Rnf212b – E3 ubiquitin-protein ligase RNF212B, Mus musculus

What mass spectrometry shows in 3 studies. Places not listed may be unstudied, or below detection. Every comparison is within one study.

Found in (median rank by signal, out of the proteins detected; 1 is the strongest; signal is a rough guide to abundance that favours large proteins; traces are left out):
- femur; #2200 of 6200 (1 study)
- pelvis; #2500 of 6100 (1 study)
- forearm bone; #3800 of 6400 (1 study)

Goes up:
- sorted male germ cells from mouse testis; early pachytene vs zygotene spermatocytes: 2.3x (n=3)

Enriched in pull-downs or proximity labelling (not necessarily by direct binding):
- cerebral cortex of E18.5 mouse embryos; anti-Menin pull-down vs control IgG pull-down: quantified only in Menin IP (n=2)